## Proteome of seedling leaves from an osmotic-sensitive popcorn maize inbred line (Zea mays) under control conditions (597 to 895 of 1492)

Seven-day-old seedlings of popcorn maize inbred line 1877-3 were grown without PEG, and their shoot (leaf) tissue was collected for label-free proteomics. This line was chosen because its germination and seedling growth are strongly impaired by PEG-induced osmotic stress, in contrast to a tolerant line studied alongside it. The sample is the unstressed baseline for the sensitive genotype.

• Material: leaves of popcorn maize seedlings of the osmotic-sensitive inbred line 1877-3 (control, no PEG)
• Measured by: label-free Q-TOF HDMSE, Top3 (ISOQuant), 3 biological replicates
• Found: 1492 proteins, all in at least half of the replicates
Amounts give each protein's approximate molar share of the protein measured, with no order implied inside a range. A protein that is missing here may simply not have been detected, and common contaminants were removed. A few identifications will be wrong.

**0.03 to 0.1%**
• A0A804LD34 (Small ribosomal subunit protein uS2)
• A0A804LQB7 (Enoyl-[acyl-carrier-protein] reductase)
• A0A804LV96 (Small ribosomal subunit protein uS4c)
• A0A804MAU3 (CHL-CPN10)
• A0A804NLI1 (6-phosphogluconate dehydrogenase_ decarboxylating)
• A0A804NTK6 (Phenylalanine ammonia-lyase)
• A0A804NV40 (carbamoyl-phosphate synthase (glutamine-hydrolyzing))
• A0A804NWE9 (GDSL esterase/lipase)
• A0A804P2H5 (50S ribosomal protein L21_ chloroplastic)
• A0A804PTG0 (Dirigent protein)
• A0A804QCA6 (60S ribosomal protein L14)
• A0A804QL86 (Aspergillus nuclease S1)
• ALS1 (Acetolactate synthase 1, chloroplastic)
• atp4 (ATP synthase protein MI25)
• B6TVL4 (Calcium sensing receptor, chloroplastic)
• C4J473 (oligopeptidase A)
• CHIB (Endochitinase B)
• DHAR3 (glutathione dehydrogenase (ascorbate))
• GLG1 (Glucose-1-phosphate adenylyltransferase)
• LOC100037751 (Alpha tubulin1)
• LOC100191154 (Proteasome subunit alpha type)
• LOC100191453 (NADH dehydrogenase [ubiquinone] iron-sulfur protein 1 mitochondrial)
• LOC100191469 (Acyl-coenzyme A oxidase)
• LOC100191549 (Glutamate decarboxylase)
• LOC100191592 (chitinase)
• LOC100191848 (Ras-related protein RABD2c)
• LOC100191862 (UDP-glucuronate decarboxylase)
• LOC100191912 (60S ribosomal protein L13a-1)
• LOC100192106 (Patellin-5)
• LOC100192501 (acetyl-CoA C-acyltransferase)
• LOC100192580 (Eukaryotic translation initiation factor 3 subunit G)
• LOC100192774 (30S ribosomal protein S4_ chloroplastic)
• LOC100192850 (Uroporphyrinogen decarboxylase (URO-D) domain-containing protein)
• LOC100192879 (26S proteasome non-ATPase regulatory subunit 8)
• LOC100192989 (Ras-related protein ARA-3)
• LOC100193447 (UDP-glucuronate decarboxylase)
• LOC100193614 (Glutamate dehydrogenase)
• LOC100193642 (Putative glycolipid transfer protein (GLTP) family protein)
• LOC100193874 (60S ribosomal protein L23)
• LOC100194029 (NAD(P)-binding Rossmann-fold superfamily protein)
• LOC100194034 (Peroxidase)
• LOC100194128 (Xylose isomerase)
• LOC100194151 (Cytochrome c1 1 heme protein mitochondrial)
• LOC100194265 (40S ribosomal protein S16)
• LOC100196928 (Heat shock protein 90 kDa)
• LOC100216780 (Photosynthetic NDH subunit of subcomplex B 2 chloroplastic)
• LOC100216924 (Cytochrome b5)
• LOC100217040 (Isovaleryl-CoA dehydrogenase_ mitochondrial)
• LOC100217047 (Ras-related protein RABB1a)
• LOC100217157 (protein-synthesizing GTPase)
• LOC100272259 (Chaperonin CPN60-like 2 mitochondrial)
• LOC100272772 (monodehydroascorbate reductase (NADH))
• LOC100272886 (Eukaryotic translation initiation factor 3 subunit F)
• LOC100273120 (Oxygen evolving enhancer protein 3 containing protein)
• LOC100273121 (Carboxypeptidase)
• LOC100273217 (Alcohol dehydrogenase-like 2)
• LOC100273233 (Regulator of chromosome condensation2)
• LOC100273311 (Aspartate aminotransferase)
• LOC100273405 (Elongation factor Tu)
• LOC100273435 (diaminopimelate epimerase)
• LOC100273476 (X8 domain-containing protein)
• LOC100273684 (Importin subunit alpha)
• LOC100273717 (RNA helicase)
• LOC100273860 (Glutaredoxin-dependent peroxiredoxin)
• LOC100273868 (ATP citrate synthase)
• LOC100274472 (Glutamate-oxaloacetate transaminase5)
• LOC100274506 (3-oxoacyl-[acyl-carrier-protein] reductase)
• LOC100274559 (26S protease regulatory subunit 6A homolog A)
• LOC100274928 (MPN domain-containing protein)
• LOC100275334 (NADH-ubiquinone oxidoreductase 21kDa subunit N-terminal domain-containing protein)
• LOC100276029 (Succinate dehydrogenase10)
• LOC100276755 (Stress-response A/B barrel domain-containing protein UP3)
• LOC100276821 (Chalcone-flavonone isomerase family protein)
• LOC100278239 (Nuclear protein)
• LOC100279373 (Dihydrolipoamide acetyltransferase component of pyruvate dehydrogenase complex)
• LOC100279403 (Aldo-keto reductase family 4 member C9)
• LOC100279472 (E1 ubiquitin-activating enzyme)
• LOC100279494 (Ubiquitin thioesterase OTU)
• LOC100279566 (Subtilisin-like protease SBT1.4)
• LOC100279736 (GTP-binding protein SAR1A)
• LOC100279740 (Ubiquitin-conjugating enzyme E2 variant 1C)
• LOC100279880 (AB hydrolase-1 domain-containing protein)
• LOC100279930 (Succinate dehydrogenase [ubiquinone] flavoprotein subunit_ mitochondrial)
• LOC100279948 (Beta-galactosidase)
• LOC100280147 (Protease Do-like 2 chloroplastic)
• LOC100280237 (Ribonuclease)
• LOC100280242 (Peptidase M1 family protein)
• LOC100280276 (CN hydrolase domain-containing protein)
• LOC100280449 (Pyrophosphate--fructose 6-phosphate 1-phosphotransferase subunit alpha)
• LOC100280481 (Lactoylglutathione lyase)
• LOC100280823 (Triose phosphate isomerase5)
• LOC100281042 (Phenylalanine ammonia-lyase)
• LOC100281588 (Purple acid phosphatase)
• LOC100281592 (Glucose-6-phosphate isomerase)
• LOC100282053 (S-formylglutathione hydrolase)
• LOC100282124 (Peroxidase)
• LOC100282189 (Thioredoxin-like protein CDSP32 chloroplastic)
• LOC100282236 (4-aminobutyrate--pyruvate transaminase)
• LOC100282551 (UDP-N-acetylglucosamine diphosphorylase 2)
• LOC100282748 (aldehyde dehydrogenase (NAD(+)))
• LOC100282762 (Ubiquitin receptor RAD23)
• LOC100282808 (PITH domain-containing protein)
• LOC100282815 (UspA domain-containing protein)
• LOC100282981 (Glyceraldehyde-3-phosphate dehydrogenase)
• LOC100282986 (Multiple organellar RNA editing factor 8 chloroplastic/mitochondrial)
• LOC100283015 (S-methyl-5-thioribose kinase)
• LOC100283115 (Peptidyl-prolyl cis-trans isomerase)
• LOC100283215 (14-3-3 domain-containing protein)
• LOC100283288 (3-dehydroquinate synthase)
• LOC100283376 (3-isopropylmalate dehydrogenase)
• LOC100283417 (peptidylprolyl isomerase)
• LOC100283424 (Putative carboxylesterase 2)
• LOC100283449 (Beta alanine synthase1)
• LOC100283456 (Peptidase M20 dimerisation domain-containing protein)
• LOC100283576 (STI1 domain-containing protein)
• LOC100283627 (DREPP2 protein)
• LOC100283690 (thioredoxin-dependent peroxiredoxin)
• LOC100283737 (Nucleic acid-binding OB-fold-like protein)
• LOC100283919 (4-hydroxy-4-methyl-2-oxoglutarate aldolase)
• LOC100284078 (Plastid-lipid-associated protein 2)
• LOC100284812 (GrpE protein homolog)
• LOC100284826 (succinate--CoA ligase (ADP-forming))
• LOC100284862 (Putative elongation factor 1-gamma 2)
• LOC100284931 (MPBQ/MBSQ family SAM-binding methyltransferase profile domain-containing protein)
• LOC100285053 (Phenazine biosynthesis PhzC/PhzF protein)
• LOC100285073 (GDSL esterase/lipase LTL1)
• LOC100285173 (50S ribosomal protein L11)
• LOC100285190 (phosphoserine phosphatase)
• LOC100285201 (Aminotransferase class I/classII domain-containing protein)
• LOC100285374 (Heat shock 70 kDa protein)
• LOC100285670 (Activator of 90 kDa heat shock protein ATPase)
• LOC100285961 (T-complex protein 1 subunit gamma)
• LOC100286036 (Malic enzyme)
• LOC100286153 (5-methyltetrahydropteroyltriglutamate--homocysteine S-methyltransferase)
• LOC100304315 (Aconitate hydratase)
• LOC100381284 (Serine/threonine-protein phosphatase)
• LOC100381530 (T-complex protein 1 subunit delta)
• LOC100381602 (Nucleoside diphosphate kinase)
• LOC100381818 (Dihydrolipoyl dehydrogenase)
• LOC100381933 (E1 ubiquitin-activating enzyme)
• LOC100382290 (Tubulin beta chain)
• LOC100382493 (CCT-theta)
• LOC100382844 (Gamma carbonic anhydrase 2 mitochondrial)
• LOC100383470 (Monocopper oxidase-like protein SKU5)
• LOC100383520 (glycine--tRNA ligase)
• LOC100383563 (glycerophosphodiester phosphodiesterase)
• LOC100384492 (Tr-type G domain-containing protein)
• LOC100500945 (coproporphyrinogen oxidase)
• LOC100501719 (Dihydrolipoyl dehydrogenase)
• LOC100501808 (Aspartyl protease family protein 2)
• LOC100501905 (Alpha-xylosidase 1)
• LOC100502041 (Dirigent protein)
• LOC101202696 (Thiolase1)
• LOC103625729 (DPP6 N-terminal domain-like protein)
• LOC103626952 (signal peptidase I)
• LOC103627523 (tripeptidyl-peptidase II)
• LOC103634652 (magnesium-protoporphyrin IX monomethyl ester (oxidative) cyclase)
• LOC103636097 (Uncharacterized protein)
• LOC103639054 (40S ribosomal protein S19)
• LOC103640683 (peptidylprolyl isomerase)
• LOC103640907 (Alanine--tRNA ligase)
• LOC103645944 (4-aminobutyrate--pyruvate transaminase)
• LOC103649953 (Importin subunit alpha)
• LOC118476174 (Serine hydroxymethyltransferase)
• LOC541919 (pyruvate decarboxylase)
• LOC541986 (Glutathione reductase)
• LOC542160 (26S protease regulatory subunit 6B)
• LOC542163 (Putative inactive linolenate hydroperoxide lyase)
• LOC542286 (anthranilate synthase)
• LOC542319 (acetyl-CoA carboxylase)
• LOC542324 (Beta-fructofuranosidase)
• LOC542525 (chitinase)
• LOC542636 (Nucleoplasmin-like domain-containing protein)
• LOC606443 (Aldehyde dehydrogenase domain-containing protein)
• LOC606722 (anthranilate synthase)
• LOC732740 (Serine/threonine-protein phosphatase 2A 65 kDa regulatory subunit A beta isoform)
• lox3 (Lipoxygenase)
• ndhH (NAD(P)H-quinone oxidoreductase subunit H, chloroplastic)
• ndhJ (NAD(P)H-quinone oxidoreductase subunit J, chloroplastic)
• NFR (NADH-cytochrome b5 reductase)
• PBC1_0 (Proteasome subunit beta)
• PCNA (Proliferating cell nuclear antigen)
• petD (Cytochrome b6-f complex subunit 4)
• PHB2 (Prohibitin)
• PIP2-3 (Aquaporin PIP2-3)
• PSAH (Photosystem I reaction center subunit VI, chloroplastic)
• PURA (Adenylosuccinate synthetase_ chloroplastic)
• rf1-C1-g4 (CCT-beta)
• RNRL1 (Ribonucleoside-diphosphate reductase)
• rpl35A (60S ribosomal protein L33-B)
• WHY1 (Single-stranded DNA-binding protein WHY1, chloroplastic)
• ZEAMMB73_Zm00001d002880 (3-isopropylmalate dehydrogenase)
• ZEAMMB73_Zm00001d003016 (Phenylalanine ammonia-lyase)
• ZEAMMB73_Zm00001d003081 (Glutaredoxin homolog1)
• ZEAMMB73_Zm00001d011526 (Ribokinase)
• ZEAMMB73_Zm00001d012173 (fructokinase)
• ZEAMMB73_Zm00001d013223 (aspartate-semialdehyde dehydrogenase)
• ZEAMMB73_Zm00001d014887 (Nana plant2)
• ZEAMMB73_Zm00001d016185 (Peroxidase)
• ZEAMMB73_Zm00001d016373 (Aminopeptidase)
• ZEAMMB73_Zm00001d016697 (Germin-like protein)
• ZEAMMB73_Zm00001d017985 (Pyruvate dehydrogenase E1 component subunit alpha)
• ZEAMMB73_Zm00001d018639 (alanine transaminase)
• ZEAMMB73_Zm00001d025249 (Amidohydrolase-related domain-containing protein)
• ZEAMMB73_Zm00001d026265 (26S proteasome non-ATPase regulatory subunit 1 homolog)
• ZEAMMB73_Zm00001d028542 (Large ribosomal subunit protein uL4c)
• ZEAMMB73_Zm00001d031599 (Proteasome subunit beta)
• ZEAMMB73_Zm00001d032224 (Dihydrolipoamide acetyltransferase component of pyruvate dehydrogenase complex)
• ZEAMMB73_Zm00001d036046 (Magnesium protoporphyrin IX methyltransferase chloroplastic)
• ZEAMMB73_Zm00001d040163 (1-deoxy-D-xylulose-5-phosphate reductoisomerase)
• ZEAMMB73_Zm00001d040399 (Peroxidase)
• ZEAMMB73_Zm00001d043167 (PsbP domain-containing protein 6 chloroplastic)
• ZEAMMB73_Zm00001d044250 (Carbamoyl-phosphate synthase large chain chloroplastic)
• ZEAMMB73_Zm00001d046583 (40S ribosomal protein S14)
• ZEAMMB73_Zm00001d050344 (Callose synthase 7)
• ZEAMMB73_Zm00001d050610 (Nuclear transport factor 2 (NTF2) family protein with RNA binding (RRM-RBD-RNP motifs) domain)
• Zlp (Zeamatin)
• Zm00014a_044478 (ATP citrate synthase)

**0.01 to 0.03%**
• A0A804N6V2 (Translation elongation factor G)
• A0A804PQJ8 (AAA+ ATPase domain-containing protein)
• A0A804PV74 (NADP-dependent oxidoreductase domain-containing protein)
• A0A804UD01 (Small ribosomal subunit protein uS8c)
• AMADH1A (Aldehyde dehydrogenase domain-containing protein)
• B6TNW8 (Inosine triphosphate pyrophosphatase)
• K7UCH1 (CCT-theta)
• LOC100037812 (Aldose reductase)
• LOC100037824 (Insect resistance3)
• LOC100192522 (Chitinase 1)
• LOC100193437 (Importin subunit alpha)
• LOC100193485 (26S proteasome non-ATPase regulatory subunit 11-like protein)
• LOC100193796 (Phosphoglycolate phosphatase 1A chloroplastic)
• LOC100194345 (40S ribosomal protein S17-1)
• LOC100216593 (Eukaryotic translation initiation factor 3 subunit B)
• LOC100217251 (Small ribosomal subunit protein uS8c)
• LOC100272563 (methenyltetrahydrofolate cyclohydrolase)
• LOC100272932 (Germin-like protein)
• LOC100272953 (Isopropylmalate dehydrogenase-like domain-containing protein)
• LOC100273031 (NADP-dependent oxidoreductase domain-containing protein)
• LOC100275372 (Hydroxyproline-rich glycoprotein family protein)
• LOC100276033 (ACT domain-containing protein ACR)
• LOC100276340 (NAD(P)H-quinone oxidoreductase subunit S chloroplastic)
• LOC100278292 (Photosynthetic NDH subunit of subcomplex B 2 chloroplastic)
• LOC100279994 (Nucleosome assembly protein 1)
• LOC100280377 (LysM domain-containing GPI-anchored protein 2)
• LOC100280746 (60S ribosomal protein L7a)
• LOC100281110 (Eukaryotic translation initiation factor 3 subunit I)
• LOC100281806 (Heat shock cognate 70 kDa protein 2)
• LOC100282383 (K Homology domain-containing protein)
• LOC100282760 (4-(cytidine 5'-diphospho)-2-C-methyl-D-erythritol kinase)
• LOC100282813 (Alpha-soluble NSF attachment protein)
• LOC100283140 (14-3-3 domain-containing protein)
• LOC100283354 (Prolyl carboxypeptidase like protein)
• LOC100283613 (SEC13-related protein)
• LOC100283742 (FAD/NAD(P)-binding domain-containing protein)
• LOC100284489 (uracil phosphoribosyltransferase)
• LOC100284565 (Stem 28 kDa glycoprotein)
• LOC100284590 (Patellin-5)
• LOC100284808 (40S ribosomal protein S26)
• LOC100284964 (Histidinol dehydrogenase_ chloroplastic)
• LOC100285213 (Heat shock 70 kDa protein 14)
• LOC100285485 (Chalcone-flavonone isomerase family protein)
• LOC100285997 (shikimate dehydrogenase (NADP(+)))
• LOC100381804 (WPP domain-containing protein)
• LOC100382554 (Benzoxazinone synthesis4)
• LOC100383209 (valine--tRNA ligase)
• LOC100383416 (Chaperone protein ClpC1 chloroplastic)
• LOC100856942 (Thioredoxin)
• LOC103627785 (Fe2OG dioxygenase domain-containing protein)
• LOC103631990 (Protein containing PDZ domain a K-box domain and a TPR region)
• LOC103639463 (Mitochondrial outer membrane protein porin 2)
• LOC103642217 (Uncharacterized protein)
• LOC103654920 (26S proteasome non-ATPase regulatory subunit 2 homolog)
• LOC541654 (Uncharacterized protein)
• LOC541705 (Pyruvate dehydrogenase E1 component subunit beta)
• LOC542048 (Plasma membrane ATPase)
• LOC542153 (protein-serine/threonine phosphatase)
• LOC542166 (4-coumarate--CoA ligase)
• LOC542177 (Pyruvate kinase)
• LOC542331 (Malic enzyme)
• LOC542369 (Catalase)
• LOC542656 (Bifunctional protein FolD 4 chloroplastic)
• LOC542737 (Glucose-1-phosphate adenylyltransferase)
• mbd115 (MBD domain-containing protein)
• PAD1 (Proteasome subunit alpha type)
• PHI1 (Glucose-6-phosphate isomerase, cytosolic)
• RAB2A (Ras-related protein Rab-2-A)
• ZEAMMB73_Zm00001d003846 (Mitochondrial import inner membrane translocase subunit Tim17/Tim22/Tim23 family protein)
• ZEAMMB73_Zm00001d004753 (Dirigent protein)
• ZEAMMB73_Zm00001d023215 (Agmatine coumaroyltransferase)
• ZEAMMB73_Zm00001d023749 (Prolyl endopeptidase)
• ZEAMMB73_Zm00001d028102 (Outer mitochondrial membrane protein porin)
• ZEAMMB73_Zm00001d028918 (NADH ubiquinone oxidoreductase1)
• ZEAMMB73_Zm00001d030859 (Serine hydroxymethyltransferase)
• ZEAMMB73_Zm00001d031621 (5'-methylthioadenosine/S-adenosylhomocysteine nucleosidase 2)
• ZEAMMB73_Zm00001d034241 (Malate dehydrogenase)
• ZEAMMB73_Zm00001d041656 (Jasmonate-induced protein)
• ZEAMMB73_Zm00001d044648 (non-reducing end alpha-L-arabinofuranosidase)
• ZEAMMB73_Zm00001d049407 (Polyphenol oxidase chloroplastic)
• ZEAMMB73_Zm00001d050106 (Ferredoxin-related)